DCAF7 – DDB1- and CUL4-associated factor 7, Homo sapiens (entries 1 to 216 of 650)

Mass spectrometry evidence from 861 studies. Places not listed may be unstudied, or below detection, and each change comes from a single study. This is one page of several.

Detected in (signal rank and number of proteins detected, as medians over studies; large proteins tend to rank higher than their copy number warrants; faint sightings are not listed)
- iPSC-derived dopaminergic neurons | #890 of 8800 (1 study)
- HPAC cells | #860 of 6100 (1 study)
- pluripotent stem cell-derived neurons | #710 of 4100 (1 study)
- brain organoids (Homo sapiens with Oropouche virus) | #940 of 5200 (1 study)
- HEK293A cells | #880 of 4400 (1 study)
- HEK293 Flp-In cells | #1300 of 8400 (1 study)
- Flp-In 293 cells | #1400 of 7700 (1 study)
- neural progenitor cells | #1400 of 7500 (2 studies, 1100 to 1600)
- MAST109 cells | #1500 of 8700 (1 study)
- medulloblastoma tumor | #1500 of 8300 (1 study)
- Merkel cell carcinoma xenograft tumor (Homo sapiens with Mus musculus) | #1700 of 11000 (1 study)
- D283 Med cells | #1700 of 9600 (1 study)
- HAP1 cells | #1500 of 7000 (12 studies, middle half 1300 to 1700)
- KCNR cells | #1700 of 8700 (1 study)
- iPSC-derived midbrain progenitor cells | #1500 of 6700 (1 study)
- embryoid bodies | #1600 of 7200 (1 study)
- Mast97 cells | #1700 of 8700 (1 study)
- T-REx-293 cells | #1500 of 7100 (2 studies, 1300 to 1800)
- SU-DIPGXIII cells | #950 of 2600 (1 study)
- SET-2 cells | #1400 of 5900 (1 study)
- sperm | #1200 of 4000 (7 studies, 800 to 1700)
- iPSC-derived podocytes | #1100 of 3400 (1 study)
- OECM-1 cells | #1600 of 6700 (1 study)
- H441 cells | #1700 of 7700 (2 studies, 720 to 2700)
- medulloblastoma | #1700 of 7700 (2 studies, 1400 to 2000)
- neuroblastoma cells | #1200 of 3800 (1 study)
- IMR-32 cells | #1100 of 3200 (1 study)
- cerebral organoids | #1500 of 5400 (9 studies, middle half 1400 to 1900)
- Flp-In T-REx 293 cells | #1900 of 8300 (1 study)
- HMy2.C1R cells | #1800 of 7700 (1 study)
- iPSC-derived neurons | #1700 of 6800 (6 studies, 830 to 3400)
- 1321N1 cells | #2200 of 11000 (1 study)
- iPSC-derived neuronal cells | #1800 of 7600 (1 study)
- SK-N-BE(2) cells (Homo sapiens with Human alphaherpesvirus 3) | #1600 of 5600 (1 study)
- BT-474 cells | #1700 of 6100 (3 studies, 1400 to 2900)
- COR-L24 cells | #2000 of 8500 (1 study)
- HEK293 cells | #1700 of 6000 (44 studies, middle half 1400 to 1900)
- induced pluripotent stem cells | #1900 of 7300 (17 studies, middle half 1400 to 2500)
- cortical plate | #1100 of 2600 (1 study)
- NCI-H660 cells | #2200 of 9500 (1 study)
- induced neurons | #1700 of 5900 (5 studies, 1200 to 2500)
- SCaBER cells | #1700 of 5400 (1 study)
- neural stem cells | #2100 of 8400 (2 studies, 1500 to 2600)
- stem cell-derived cerebral organoids | #1700 of 5600 (1 study)
- T47D cells | #1600 of 4800 (7 studies, 1300 to 3300)
- Ramos cells | #1900 of 6600 (3 studies, 1600 to 2700)
- testis | #1700 of 5700 (1 study)
- SK-N-BE(2)-C cells | #1600 of 4700 (1 study)
- HEK293T cells (Homo sapiens with Severe acute respiratory syndrome coronavirus 2) | #1700 of 5200 (1 study)
- brainstem organoids | #1300 of 3000 (1 study)
- OVCAR-3 cells | #2200 of 8700 (2 studies, 2000 to 2300)
- iPSC-derived cortical neurons | #1700 of 5500 (2 studies, 1700 to 1800)
- MCF-7 cells | #1600 of 4800 (28 studies, middle half 1300 to 2200)
- UT-7 cells | #1800 of 5900 (1 study)
- iPSC-derived myoblasts | #1800 of 5700 (1 study)
- iPSC-derived midbrain dopaminergic neurons | #2000 of 6800 (2 studies, 1800 to 2100)
- H1299 cells | #2000 of 7300 (3 studies, 1700 to 4000)
- prostate cancer cells | #2000 of 7100 (3 studies, 530 to 3500)
- SH-SY5Y cells | #2100 of 7300 (14 studies, middle half 1800 to 2500)
- KBM-7 cells | #2100 of 7500 (1 study)
- TIG-3 cells | #2000 of 6700 (1 study)
- Jurkat cells | #1900 of 6200 (17 studies, middle half 1500 to 2200)
- NB1 cells | #2200 of 8300 (2 studies, 2200 to 2300)
- MD55A3 cells | #2100 of 7700 (1 study)
- K562 cells | #1900 of 6100 (21 studies, middle half 1700 to 2400)
- iPSC-derived cardiac cells | #2000 of 6800 (1 study)
- QBI-293 cells | #2100 of 7000 (1 study)
- RS4;11 cells | #1900 of 5800 (1 study)
- teratoma | #1500 of 3400 (1 study)
- colon cancer cells | #2000 of 6100 (1 study)
- pluripotent stem cells | #1900 of 5600 (1 study)
- cervical squamous cell carcinoma cells | #2000 of 6300 (1 study)
- AGS cells | #1800 of 5300 (3 studies, 1500 to 2300)
- B-ALL cells | #1100 of 1800 (1 study)
- LM2 cells | #2200 of 7400 (1 study)
- articular chondrocytes | #2200 of 7200 (1 study)
- kidney organoids | #1600 of 3800 (2 studies, 950 to 2300)
- NT2-D1 cells | #1800 of 4800 (1 study)
- Hep3B2.1-7 cells | #2100 of 6600 (1 study)
- KYSE-270 cells | #2400 of 8300 (1 study)
- HL-60 cells | #1900 of 5500 (4 studies, 1400 to 2600)
- SK-N-BE(2) cells | #2100 of 6600 (2 studies, 1800 to 2400)
- 293T cells (Homo sapiens with Severe acute respiratory syndrome coronavirus 2) | #2300 of 7600 (1 study)
- NIH:OVCAR-3 cells | #1800 of 4900 (1 study)
- MCF7-TR cells | #1500 of 3100 (1 study)
- TEX cells | #2200 of 6800 (1 study)
- NT2 cells | #2000 of 6100 (2 studies, 1400 to 2700)
- iPSC-derived retinal pigment epithelium | #2300 of 7600 (1 study)
- mobilized peripheral blood CD34+ cells | #2400 of 8300 (1 study)
- HEK293T cells | #2000 of 5600 (38 studies, middle half 1600 to 2500)
- iPSC-derived endothelial cells | #2200 of 6700 (1 study)
- KM12 cells | #2200 of 6700 (1 study)
- KG-1a cells | #2100 of 6000 (1 study)
- Mono-Mac-6 cells | #2100 of 6000 (1 study)
- MM6 cells | #2100 of 5900 (1 study)
- jejunal enteroids | #2200 of 6700 (1 study)
- KG-1 cells | #2100 of 6000 (1 study)
- Panc 10.05 cells | #2000 of 5500 (1 study)
- cortical organoids | #1900 of 4900 (4 studies, 1100 to 3200)
- lymphoma cell lines | #2600 of 9100 (1 study)
- HLE-B3 cells | #1800 of 4600 (1 study)
- LUHMES cells | #1900 of 4700 (2 studies)
- leukemic stem/progenitor cells | #2400 of 7800 (1 study)
- OV81.2 cells | #2300 of 7200 (1 study)
- HEL92.1.7 cells | #2100 of 5800 (1 study)
- T-ALL cells | #1900 of 4800 (2 studies, 1400 to 2400)
- OVCAR-8 cells | #2200 of 6300 (2 studies, 2000 to 2400)
- Kasumi-1 cells | #1800 of 4500 (3 studies, 1700 to 2100)
- prostate cancer organoids | #2300 of 7100 (1 study)
- frontal lobe | #1500 of 3000 (1 study)
- SW480 cells | #2300 of 6700 (8 studies, middle half 1900 to 3000)
- HT-29 cells | #2400 of 7500 (5 studies, 2100 to 3500)
- vertebra bone marrow | #2100 of 5400 (1 study)
- thymus | #1600 of 3100 (1 study)
- LP-1 cells | #2500 of 8100 (1 study)
- SUP-T1 cells | #1500 of 2700 (2 studies, 920 to 2000)
- MV4-11 cells | #2200 of 6300 (6 studies, 1700 to 3700)
- T2 cells | #1900 of 4700 (1 study)
- skin tumor | #2300 of 6500 (1 study)
- CHP-212 cells | #1200 of 1900 (1 study)
- A2780 cells | #2400 of 7300 (3 studies, 1500 to 2600)
- myotubes | #2000 of 4800 (1 study)
- SW480 and SW620 cells | #1700 of 3700 (1 study)
- 293T cells | #2100 of 5400 (2 studies, 1900 to 2300)
- ME-1 cells | #2200 of 5800 (1 study)
- OCI-AML2 cells | #2100 of 5200 (2 studies, 1600 to 2600)
- skin organoid epidermis | #2400 of 7100 (1 study)
- KARPAS-45 cells | #1700 of 3400 (1 study)
- MOLT-4 cells | #2200 of 5600 (2 studies, 2100 to 2300)
- blood platelets | #1900 of 4100 (1 study)
- GAMG cells | #2400 of 7000 (2 studies, 2400 to 2500)
- Huh7 xenograft tumor (Homo sapiens with Mus musculus) | #1900 of 4400 (1 study)
- HFFF2 cells (Homo sapiens with Human betaherpesvirus 5) | #2400 of 6800 (1 study)
- NLF cells | #1800 of 3600 (1 study)
- midbrain organoids | #1900 of 4400 (2 studies, 1100 to 2800)
- PC-3 and PC-3M cells | #1500 of 2600 (1 study)
- trophectoderm-like cells | #2700 of 8600 (1 study)
- AML blasts | #2300 of 5800 (2 studies, 1400 to 3100)
- HCT116 cells | #2200 of 5400 (30 studies, middle half 1800 to 2500)
- NALM-6 cells | #2700 of 8100 (1 study)
- patient-derived glioblastoma cells | #1900 of 4100 (1 study)
- NB4 cells | #2300 of 6000 (1 study)
- H460 cells | #2400 of 6500 (1 study)
- hESC-derived organoids | #2500 of 7200 (1 study)
- LGG275 astrocytoma cells | #2200 of 5300 (1 study)
- iPS cells | #1700 of 3400 (5 studies, 1100 to 3500)
- OPM-2 cells | #2700 of 8100 (1 study)
- CD4+ T cells | #2700 of 7700 (2 studies, 2300 to 3000)
- Ewing sarcoma xenograft tumors (Homo sapiens with Mus musculus) | #2300 of 5600 (1 study)
- THP-1 cells | #2300 of 5900 (12 studies, middle half 1900 to 2500)
- choroid plexus organoids | #2400 of 6300 (1 study)
- SNU-423 cells | #2500 of 6600 (1 study)
- EOL-1 cells | #2300 of 5900 (1 study)
- RD cells | #2700 of 7700 (2 studies, 2400 to 2900)
- high-grade glioma | #2100 of 4600 (1 study)
- Ishikawa cells | #2200 of 5400 (2 studies, 1900 to 2500)
- HD-MB03 cells | #2000 of 4300 (2 studies, 1800 to 2300)
- iPSC-derived astrocytes | #2500 of 6900 (3 studies, 1800 to 3600)
- K029A cells | #2400 of 6300 (1 study)
- U251 cells | #2300 of 5400 (3 studies, 2000 to 2500)
- colorectal cancer organoids | #2400 of 6200 (3 studies, 1500 to 3700)
- PSN1 cells | #2900 of 8900 (1 study)
- lung adenocarcinoma cells | #2600 of 7100 (2 studies, 1700 to 3600)
- neutrophils | #2200 of 5000 (1 study)
- PLB-985 cells | #2400 of 5900 (1 study)
- mammary xenograft tumor (Homo sapiens with Mus musculus) | #2800 of 8100 (1 study)
- HPAF-II cells | #2200 of 4900 (1 study)
- SW620 cells | #2500 of 6700 (4 studies, 1800 to 4400)
- ML-2 cells | #2400 of 5800 (1 study)
- AC16 cells | #2500 of 6500 (2 studies, 1900 to 3100)
- T24 cells | #2400 of 5700 (3 studies, 1300 to 3300)
- EGI-1 cells | #2400 of 5800 (1 study)
- LS180 cells | #3300 of 11000 (1 study)
- SD-1 cells | #2400 of 5700 (1 study)
- U-87 MG cells | #2800 of 7900 (2 studies, 2700 to 2900)
- A-498 cells | #2700 of 7400 (1 study)
- mammary epithelial and breast cancer cell lines | #2100 of 4300 (1 study)
- pancreatic cancer cells | #2600 of 7000 (2 studies, 2300 to 3000)
- MCF7 and T47D cells | #2700 of 7400 (1 study)
- limbal epithelial stem cells | #2000 of 4100 (1 study)
- embryonic stem cells | #2700 of 7200 (5 studies, 1200 to 3000)
- memory T cells | #2400 of 5500 (1 study)
- epidermis of skin equivalent | #1900 of 3700 (1 study)
- LNCaP cells | #2500 of 6300 (5 studies, 2100 to 2600)
- A375R cells | #2400 of 5600 (1 study)
- PL-21 cells | #2400 of 5700 (1 study)
- BJ-5ta cells | #2600 of 6400 (1 study)
- CD34+ hematopoietic stem/progenitor cells | #2700 of 7000 (1 study)
- SIG-M5 cells | #2500 of 5800 (1 study)
- SW48 cells | #1900 of 3400 (1 study)
- interventricular septum | #2400 of 5400 (1 study)
- BE(2)-C cells | #2400 of 5400 (2 studies, 2200 to 2600)
- IMR-90 cells | #2800 of 7500 (1 study)
- breast tumor | #2200 of 4600 (5 studies, 1800 to 3000)
- lentoid bodies | #3000 of 8700 (1 study)
- KURAMOCHI cells | #2300 of 5100 (1 study)
- occipital cortex | #2000 of 3800 (1 study)
- iPSC-derived neural cells | #3000 of 8300 (1 study)
- cardiac microtissues | #1700 of 2800 (1 study)
- SNU-C5 cells | #2900 of 8000 (1 study)
- skeletal muscle | #2000 of 3600 (4 studies, 1800 to 2700)
- CD4+CCR6+ T cells | #2300 of 5000 (1 study)
- JJN-3 cells | #3000 of 8400 (1 study)
- bronchial epithelial cells (Homo sapiens with Severe acute respiratory syndrome-related coronavirus) | #2400 of 5400 (1 study)
- SaOS-2 cells | #2800 of 7000 (1 study)
- HaCaT cells | #2800 of 7100 (4 studies, 2400 to 3000)
- PC-3 cells | #2700 of 6600 (8 studies, middle half 2000 to 3000)
- A549-ACE2 cells | #2500 of 5700 (2 studies, 1700 to 3300)
- naive T cells | #2400 of 5400 (1 study)
- SNU-C5 cells (Homo sapiens with Escherichia coli) | #3200 of 9100 (1 study)
- TT cells | #3000 of 8100 (1 study)
- SK-MEL-28 cells | #3500 of 11000 (1 study)
- Huh7 cells (Homo sapiens with Severe acute respiratory syndrome coronavirus 2) | #2900 of 7600 (1 study)
- DLD-1 cells | #2400 of 5200 (6 studies, 1300 to 3300)
- bronchial epithelial cells | #2500 of 5500 (1 study)
- urinary bladder | #2300 of 4600 (1 study)